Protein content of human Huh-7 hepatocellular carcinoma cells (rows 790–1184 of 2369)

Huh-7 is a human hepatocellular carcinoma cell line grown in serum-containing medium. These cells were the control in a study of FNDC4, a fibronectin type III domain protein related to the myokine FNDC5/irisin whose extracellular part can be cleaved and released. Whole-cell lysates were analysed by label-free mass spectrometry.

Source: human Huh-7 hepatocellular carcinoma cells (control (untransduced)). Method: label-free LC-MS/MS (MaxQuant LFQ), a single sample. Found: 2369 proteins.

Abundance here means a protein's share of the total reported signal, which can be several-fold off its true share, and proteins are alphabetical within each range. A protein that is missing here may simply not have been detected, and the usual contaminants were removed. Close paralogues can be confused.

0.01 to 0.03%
A1CF (APOBEC1 complementation factor); ACACA (Acetyl-CoA carboxylase 1); ACAD9 (Complex I assembly factor ACAD9, mitochondrial); ACTR1A (Alpha-centractin); ADD1 (Alpha-adducin); ADH5 (Alcohol dehydrogenase class-3); AFDN (Afadin); AGK (Acylglycerol kinase, mitochondrial); AHCYL1 (S-adenosylhomocysteine hydrolase-like protein 1); AHSA1 (Activator of 90 kDa heat shock protein ATPase homolog 1); AIMP1 (Aminoacyl tRNA synthase complex-interacting multifunctional protein 1); AKR1C1 (Aldo-keto reductase family 1 member C1); ANP32A (Acidic leucine-rich nuclear phosphoprotein 32 family member A); ANP32B (Acidic leucine-rich nuclear phosphoprotein 32 family member B); ANXA4 (Annexin A4); ANXA5 (Annexin A5); AP1B1 (AP-1 complex subunit beta-1); AP1M1 (AP-1 complex subunit mu-1); AP2A1 (AP-2 complex subunit alpha-1); ARHGAP5 (Rho GTPase-activating protein 5); ARID3A (AT-rich interactive domain-containing protein 3A); ARL1 (ADP-ribosylation factor-like protein 1); ARL8B (ADP-ribosylation factor-like protein 8B); ARPC1B (Actin-related protein 2/3 complex subunit 1B); ARPC3 (Actin-related protein 2/3 complex subunit 3); ARPC4 (Actin-related protein 2/3 complex subunit 4); ASGR2 (Asialoglycoprotein receptor 2); ASNS (Asparagine synthetase [glutamine-hydrolyzing]); ATP13A1 (Endoplasmic reticulum transmembrane helix translocase).
ATP5ME (ATP synthase F(0) complex subunit e, mitochondrial); ATP6V0A1 (V-type proton ATPase 116 kDa subunit a 1); ATP6V1B2 (V-type proton ATPase subunit B, brain isoform); ATP6V1E1 (V-type proton ATPase subunit E 1); BAG6 (Large proline-rich protein BAG6); BANF1 (Barrier-to-autointegration factor); BCL2L13 (Bcl-2-like protein 13); BIN1 (Myc box-dependent-interacting protein 1); BPNT2 (Golgi-resident adenosine 3',5'-bisphosphate 3'-phosphatase); BRIX1 (Ribosome biogenesis protein BRX1 homolog); BZW2 (eIF5-mimic protein 1); CALD1 (Caldesmon); CAMK2D (Calcium/calmodulin-dependent protein kinase type II subunit delta); CAPG (Macrophage-capping protein); CBSL (Cystathionine beta-synthase-like protein); CBX1 (Chromobox protein homolog 1); CCDC86 (Coiled-coil domain-containing protein 86); CD59 (CD59 glycoprotein); CDC37 (Hsp90 co-chaperone Cdc37); CDC5L (Cell division cycle 5-like protein); CDH2 (Cadherin-2); CDK1 (Cyclin-dependent kinase 1); CEMIP2 (Cell surface hyaluronidase CEMIP2); CETN2 (Centrin-2); CHORDC1 (Cysteine and histidine-rich domain-containing protein 1); CHP1 (Calcineurin B homologous protein 1); CHTOP (Chromatin target of PRMT1 protein); CLIC4 (Chloride intracellular channel protein 4); CMC2 (COX assembly mitochondrial protein 2 homolog).
CMPK1 (UMP-CMP kinase); CNN2 (Calponin-2); CNP (2',3'-cyclic-nucleotide 3'-phosphodiesterase); COA3 (Cytochrome c oxidase assembly factor 3 homolog, mitochondrial); COASY (Bifunctional coenzyme A synthase); COLGALT1 (Procollagen galactosyltransferase 1); COPS2 (COP9 signalosome complex subunit 2); COPS4 (COP9 signalosome complex subunit 4); COPS5 (COP9 signalosome complex subunit 5); COPS6 (COP9 signalosome complex subunit 6); COPZ1 (Coatomer subunit zeta-1); CPVL (Probable serine carboxypeptidase CPVL); CS (Citrate synthase, mitochondrial); CSRP1 (Cysteine and glycine-rich protein 1); CTPS1 (CTP synthase 1); CYCS (Cytochrome c); CYFIP1 (Cytoplasmic FMR1-interacting protein 1); CYP20A1 (Cytochrome P450 20A1); DBI (Acyl-CoA-binding protein); DCTN1 (Dynactin subunit 1); DDX1 (ATP-dependent RNA helicase DDX1); DDX18 (ATP-dependent RNA helicase DDX18); DDX19A (ATP-dependent RNA helicase DDX19A); DDX39A (ATP-dependent RNA helicase DDX39A); DDX46 (Probable ATP-dependent RNA helicase DDX46); DDX6 (Probable ATP-dependent RNA helicase DDX6); DECR1 (2,4-dienoyl-CoA reductase [(3E)-enoyl-CoA-producing], mitochondrial); DHRS7 (Dehydrogenase/reductase SDR family member 7); DIAPH1 (Protein diaphanous homolog 1).
DIS3 (Exosome complex exonuclease RRP44); DKC1 (H/ACA ribonucleoprotein complex subunit DKC1); DNAJA2 (DnaJ homolog subfamily A member 2); DNAJC11 (DnaJ homolog subfamily C member 11); DNM1L (Dynamin-1-like protein); DPM3 (Dolichol-phosphate mannosyltransferase subunit 3); DSG2 (Desmoglein-2); DYNC1LI1 (Cytoplasmic dynein 1 light intermediate chain 1); DYNLL1 (Dynein light chain 1, cytoplasmic); EBNA1BP2 (Probable rRNA-processing protein EBP2); ECE1 (Endothelin-converting enzyme 1); ECH1 (Delta(3,5)-Delta(2,4)-dienoyl-CoA isomerase, mitochondrial); EEA1 (Early endosome antigen 1); EIF2S1 (Eukaryotic translation initiation factor 2 subunit 1); EIF2S2 (Eukaryotic translation initiation factor 2 subunit 2); EIF3D (Eukaryotic translation initiation factor 3 subunit D); EIF3G (Eukaryotic translation initiation factor 3 subunit G); EIF3H (Eukaryotic translation initiation factor 3 subunit H); EIF3K (Eukaryotic translation initiation factor 3 subunit K); EIF3M (Eukaryotic translation initiation factor 3 subunit M); EIF4B (Eukaryotic translation initiation factor 4B); EIF6 (Eukaryotic translation initiation factor 6); EMC1 (ER membrane protein complex subunit 1); EMC2 (ER membrane protein complex subunit 2); ENAH (Protein enabled homolog); ENPP1 (Ectonucleotide pyrophosphatase/phosphodiesterase family member 1); EPCAM (Epithelial cell adhesion molecule); EPHA2 (Ephrin type-A receptor 2); EPHB4 (Ephrin type-B receptor 4).
ERLEC1 (Endoplasmic reticulum lectin 1); ERO1A (ERO1-like protein alpha); ETFA (Electron transfer flavoprotein subunit alpha, mitochondrial); ETFB (Electron transfer flavoprotein subunit beta); FABP1 (Fatty acid-binding protein, liver); FAM114A1 (Protein NOXP20); FAM151A (Protein FAM151A); FH (Fumarate hydratase, mitochondrial); FUBP1 (Far upstream element-binding protein 1); FUBP3 (Far upstream element-binding protein 3); FUS (RNA-binding protein FUS); FXR1 (RNA-binding protein FXR1); G3BP1 (Ras GTPase-activating protein-binding protein 1); G3BP2 (Ras GTPase-activating protein-binding protein 2); GALNT1 (Polypeptide N-acetylgalactosaminyltransferase 1); GAMT (Guanidinoacetate N-methyltransferase); GARS1 (Glycine--tRNA ligase); GCN1 (Stalled ribosome sensor GCN1); GET3 (ATPase GET3); GGCX (Vitamin K-dependent gamma-carboxylase); GGT1 (Glutathione hydrolase 1 proenzyme); GLRX3 (Glutaredoxin-3); GLS (Glutaminase kidney isoform, mitochondrial); GLYR1 (Cytokine-like nuclear factor N-PAC); GMPS (GMP synthase [glutamine-hydrolyzing]); GNA13 (Guanine nucleotide-binding protein subunit alpha-13); GNB2 (Guanine nucleotide-binding protein G(I)/G(S)/G(T) subunit beta-2); GOLGA2 (Golgin subfamily A member 2); GOLPH3 (Golgi phosphoprotein 3).
GOT2 (Aspartate aminotransferase, mitochondrial); GSPT1 (Eukaryotic peptide chain release factor GTP-binding subunit ERF3A); GSTK1 (Glutathione S-transferase kappa 1); GSTO1 (Glutathione S-transferase omega-1); GTPBP4 (GTP-binding protein 4); H1-4 (Histone H1.4); H2AC21 (Histone H2A type 2-B); H2AX (Histone H2AX); HAT1 (Histone acetyltransferase type B catalytic subunit); HDGF (Hepatoma-derived growth factor); HEBP1 (Heme-binding protein 1); HINT1 (Adenosine 5'-monophosphoramidase HINT1); HLA-A (HLA class I histocompatibility antigen, A alpha chain); HMGA1 (High mobility group protein HMG-I/HMG-Y); HMGB2 (High mobility group protein B2); HMGN1 (Non-histone chromosomal protein HMG-14); HNRNPUL1 (Heterogeneous nuclear ribonucleoprotein U-like protein 1); HP1BP3 (Heterochromatin protein 1-binding protein 3); HSP90AB2P (Putative heat shock protein HSP 90-beta 2); HSP90AB4P (Putative heat shock protein HSP 90-beta 4); HUWE1 (E3 ubiquitin-protein ligase HUWE1); IDH2 (Isocitrate dehydrogenase [NADP], mitochondrial); IDH3A (Isocitrate dehydrogenase [NAD] subunit alpha, mitochondrial); IER3IP1 (Immediate early response 3-interacting protein 1); IGF2BP2 (Insulin-like growth factor 2 mRNA-binding protein 2); IGSF1 (Immunoglobulin superfamily member 1); IPO7 (Importin-7); IRAG2 (Inositol 1,4,5-triphosphate receptor associated 2); IST1 (IST1 homolog).
LAMP1 (Lysosome-associated membrane glycoprotein 1); LAP3 (Cytosol aminopeptidase); LARS1 (Leucine--tRNA ligase, cytoplasmic); LGALS3 (Galectin-3); LIN28B (Protein lin-28 homolog B); LSR (Lipolysis-stimulated lipoprotein receptor); LYPLA2 (Acyl-protein thioesterase 2); M6PR (Cation-dependent mannose-6-phosphate receptor); MAGOH (Protein mago nashi homolog); MAP4 (Microtubule-associated protein 4); MDH1 (Malate dehydrogenase, cytoplasmic); MGST2 (Microsomal glutathione S-transferase 2); MMAB (Corrinoid adenosyltransferase MMAB); MOV10 (Helicase MOV-10); MPC2 (Mitochondrial pyruvate carrier 2); MSMO1 (Methylsterol monooxygenase 1); MT-ATP8 (ATP synthase F(0) complex subunit 8); MTA2 (Metastasis-associated protein MTA2); MTX2 (Metaxin-2); MYCBP (c-Myc-binding protein); MYO18A (Unconventional myosin-XVIIIa); MYO6 (Unconventional myosin-VI); NAP1L4 (Nucleosome assembly protein 1-like 4); NCBP1 (Nuclear cap-binding protein subunit 1); NCSTN (Nicastrin); NDUFA10 (NADH dehydrogenase [ubiquinone] 1 alpha subcomplex subunit 10, mitochondrial); NDUFA12 (NADH dehydrogenase [ubiquinone] 1 alpha subcomplex subunit 12); NDUFA2 (NADH dehydrogenase [ubiquinone] 1 alpha subcomplex subunit 2); NDUFA7 (NADH dehydrogenase [ubiquinone] 1 alpha subcomplex subunit 7).
NDUFAF4 (NADH dehydrogenase [ubiquinone] 1 alpha subcomplex assembly factor 4); NDUFB9 (NADH dehydrogenase [ubiquinone] 1 beta subcomplex subunit 9); NDUFS5 (NADH dehydrogenase [ubiquinone] iron-sulfur protein 5); NDUFS6 (NADH dehydrogenase [ubiquinone] iron-sulfur protein 6, mitochondrial); NDUFS7 (NADH dehydrogenase [ubiquinone] iron-sulfur protein 7, mitochondrial); NDUFV2 (NADH dehydrogenase [ubiquinone] flavoprotein 2, mitochondrial); NECTIN2 (Nectin-2); NES (Nestin); NOP2 (28S rRNA (cytosine(4447)-C(5))-methyltransferase); NQO1 (NAD(P)H dehydrogenase [quinone] 1); NT5E (5'-nucleotidase); NUBPL (Iron-sulfur cluster transfer protein NUBPL); NUP107 (Nuclear pore complex protein Nup107); NUP133 (Nuclear pore complex protein Nup133); NUP50 (Nuclear pore complex protein Nup50); NUP62 (Nuclear pore glycoprotein p62); OLA1 (Obg-like ATPase 1); OTUB1 (Ubiquitin thioesterase OTUB1); P4HA2 (Prolyl 4-hydroxylase subunit alpha-2); PABPC4 (Polyadenylate-binding protein 4); PABPN1 (Polyadenylate-binding protein 2); PACSIN2 (Protein kinase C and casein kinase substrate in neurons protein 2); PACSIN3 (Protein kinase C and casein kinase substrate in neurons protein 3); PAK2 (Serine/threonine-protein kinase PAK 2); PARK7 (Parkinson disease protein 7); PBXIP1 (Pre-B-cell leukemia transcription factor-interacting protein 1); PCMT1 (Protein-L-isoaspartate(D-aspartate) O-methyltransferase); PCNA (Proliferating cell nuclear antigen); PDHA1 (Pyruvate dehydrogenase E1 component subunit alpha, somatic form, mitochondrial).
PDHB (Pyruvate dehydrogenase E1 component subunit beta, mitochondrial); PDXDC1 (Pyridoxal-dependent decarboxylase domain-containing protein 1); PELP1 (Proline-, glutamic acid- and leucine-rich protein 1); PFAS (Phosphoribosylformylglycinamidine synthase); PFDN5 (Prefoldin subunit 5); PICALM (Phosphatidylinositol-binding clathrin assembly protein); PIGS (GPI-anchor transamidase component PIGS); PIGT (GPI-anchor transamidase component PIGT); PITPNB (Phosphatidylinositol transfer protein beta isoform); PLOD1 (Procollagen-lysine,2-oxoglutarate 5-dioxygenase 1); PLOD2 (Procollagen-lysine,2-oxoglutarate 5-dioxygenase 2); PLOD3 (Multifunctional procollagen lysine hydroxylase and glycosyltransferase LH3); PMPCA (Mitochondrial-processing peptidase subunit alpha); PPA1 (Inorganic pyrophosphatase); PRDX3 (Thioredoxin-dependent peroxide reductase, mitochondrial); PRMT1 (Protein arginine N-methyltransferase 1); PSMA4 (Proteasome subunit alpha type-4); PSMA6 (Proteasome subunit alpha type-6); PSMB1 (Proteasome subunit beta type-1); PSMB4 (Proteasome subunit beta type-4); PSMB5 (Proteasome subunit beta type-5); PSMB6 (Proteasome subunit beta type-6); PSMD3 (26S proteasome non-ATPase regulatory subunit 3); PSMD4 (26S proteasome non-ATPase regulatory subunit 4); PSMD5 (26S proteasome non-ATPase regulatory subunit 5); PSMD6 (26S proteasome non-ATPase regulatory subunit 6); PSME3 (Proteasome activator complex subunit 3); PTMA (Prothymosin alpha); PTPA (Serine/threonine-protein phosphatase 2A activator).
PTPN1 (Tyrosine-protein phosphatase non-receptor type 1); PTRH2 (Peptidyl-tRNA hydrolase 2, mitochondrial); PUF60 (Poly(U)-binding-splicing factor PUF60); PYCR2 (Pyrroline-5-carboxylate reductase 2); RAB35 (Ras-related protein Rab-35); RAB43 (Ras-related protein Rab-43); RAB4A (Ras-related protein Rab-4A); RAB5A (Ras-related protein Rab-5A); RAB8B (Ras-related protein Rab-8B); RANGAP1 (Ran GTPase-activating protein 1); RBBP7 (Histone-binding protein RBBP7); RBM25 (RNA-binding protein 25); RBM39 (RNA-binding protein 39); RBM8A (RNA-binding protein 8A); RCN1 (Reticulocalbin-1); RCN2 (Reticulocalbin-2); RPA1 (Replication protein A 70 kDa DNA-binding subunit); RPA2 (Replication protein A 32 kDa subunit); RPL22 (Large ribosomal subunit protein eL22); RPL26 (Large ribosomal subunit protein uL24); RPL30 (Large ribosomal subunit protein eL30); RPL36AL (Ribosomal protein eL42-like); RPS15 (Small ribosomal subunit protein uS19); RRAS2 (Ras-related protein R-Ras2); RTCB (RNA-splicing ligase RtcB homolog); RTN1 (Reticulon-1); RTRAF (RNA transcription, translation and transport factor protein); SAFB (Scaffold attachment factor B1); SARNP (SAP domain-containing ribonucleoprotein).
SART3 (Spliceosome associated factor 3, U4/U6 recycling protein); SCAMP2 (Secretory carrier-associated membrane protein 2); SCARB1 (Scavenger receptor class B member 1); SCCPDH (Saccharopine dehydrogenase-like oxidoreductase); SDC1 (Syndecan-1); SEC24C (Protein transport protein Sec24C); SEPTIN2 (Septin-2); SEPTIN9 (Septin-9); SET (Protein SET); SF3A2 (Splicing factor 3A subunit 2); SGPL1 (Sphingosine-1-phosphate lyase 1); SH3GL1 (Endophilin-A2); SHMT2 (Serine hydroxymethyltransferase, mitochondrial); SIN3A (Paired amphipathic helix protein Sin3a); SLC16A1 (Monocarboxylate transporter 1); SLC25A10 (Mitochondrial dicarboxylate carrier); SLC25A20 (Mitochondrial carnitine/acylcarnitine carrier protein); SLC4A7 (Sodium bicarbonate cotransporter 3); SLC7A5 (Large neutral amino acids transporter small subunit 1); SLIRP (SRA stem-loop-interacting RNA-binding protein, mitochondrial); SMARCA5 (SWI/SNF-related matrix-associated actin-dependent regulator of chromatin subfamily A member 5); SMC1A (Structural maintenance of chromosomes protein 1A); SMC3 (Structural maintenance of chromosomes protein 3); SMPDL3B (Acid sphingomyelinase-like phosphodiesterase 3b); SMU1 (WD40 repeat-containing protein SMU1); SNRNP40 (U5 small nuclear ribonucleoprotein 40 kDa protein); SNRPA (U1 small nuclear ribonucleoprotein A); SNRPB2 (U2 small nuclear ribonucleoprotein B''); SNRPD1 (Small nuclear ribonucleoprotein Sm D1).
SNRPD3 (Small nuclear ribonucleoprotein Sm D3); SNU13 (NHP2-like protein 1); SNX2 (Sorting nexin-2); SOAT1 (Sterol O-acyltransferase 1); SOD1 (Superoxide dismutase [Cu-Zn]); SON (Protein SON); SPAG9 (C-Jun-amino-terminal kinase-interacting protein 4); SPCS3 (Signal peptidase complex subunit 3); SPG7 (Mitochondrial inner membrane m-AAA protease component paraplegin); SQSTM1 (Sequestosome-1); SRI (Sorcin); SRP14 (Signal recognition particle 14 kDa protein); SRPRA (Signal recognition particle receptor subunit alpha); SRRM2 (Serine/arginine repetitive matrix protein 2); SRSF2 (Serine/arginine-rich splicing factor 2); SSB (Lupus La protein); SSRP1 (FACT complex subunit SSRP1); STAT1 (Signal transducer and activator of transcription 1-alpha/beta); STAU1 (Double-stranded RNA-binding protein Staufen homolog 1); STRAP (Serine-threonine kinase receptor-associated protein); STRN3 (Striatin-3); STX12 (Syntaxin-12); STX5 (Syntaxin-5); STXBP3 (Syntaxin-binding protein 3); SUB1 (Activated RNA polymerase II transcriptional coactivator p15); SUCLA2 (Succinate--CoA ligase [ADP-forming] subunit beta, mitochondrial); SUGP2 (SURP and G-patch domain-containing protein 2); SUGT1 (Protein SGT1 homolog); SULT1A1 (Sulfotransferase 1A1).
SUMO2 (Small ubiquitin-related modifier 2); SUPT16H (FACT complex subunit SPT16); SUPT5H (Transcription elongation factor SPT5); SYAP1 (Synapse-associated protein 1); SYMPK (Symplekin); SYNE1 (Nesprin-1); TALDO1 (Transaldolase); TFG (Protein TFG); TIMM10 (Mitochondrial import inner membrane translocase subunit Tim10); TKFC (Triokinase/FMN cyclase); TMED7 (Transmembrane emp24 domain-containing protein 7); TMEM205 (Transmembrane protein 205); TMEM33 (Transmembrane protein 33); TMEM41B (Transmembrane protein 41B); TMTC3 (Protein O-mannosyl-transferase TMTC3); TMX3 (Protein disulfide-isomerase TMX3); TNPO1 (Transportin-1); TOMM5 (Mitochondrial import receptor subunit TOM5 homolog); TOR1AIP2 (Torsin-1A-interacting protein 2); TPP1 (Tripeptidyl-peptidase 1); TPT1 (Translationally-controlled tumor protein); TTC1 (Tetratricopeptide repeat protein 1); TUBA1C (Tubulin alpha-1C chain); TUBB6 (Tubulin beta-6 chain); TXNDC5 (Thioredoxin domain-containing protein 5); U2AF2 (Splicing factor U2AF 65 kDa subunit); UBE2V2 (Ubiquitin-conjugating enzyme E2 variant 2); UFL1 (E3 UFM1-protein ligase 1); UGDH (UDP-glucose 6-dehydrogenase).
UPF1 (Regulator of nonsense transcripts 1); UQCR10 (Cytochrome b-c1 complex subunit 9); VBP1 (Prefoldin subunit 3); VPS35 (Vacuolar protein sorting-associated protein 35); WDR18 (WD repeat-containing protein 18); WFS1 (Wolframin); YARS1 (Tyrosine--tRNA ligase, cytoplasmic); ZNF326 (DBIRD complex subunit ZNF326).

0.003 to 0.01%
APLP2 (Amyloid beta precursor like protein 2); CTSB (Cathepsin B); EHD1 (EH domain-containing protein 1); FDPS (Farnesyl pyrophosphate synthase); NADK2 (NAD kinase 2, mitochondrial); PNN (Pinin); TWF1 (Twinfilin-1); UBA6 (Ubiquitin-like modifier-activating enzyme 6); UBE2M (NEDD8-conjugating enzyme Ubc12); XRN2 (5'-3' exoribonuclease 2).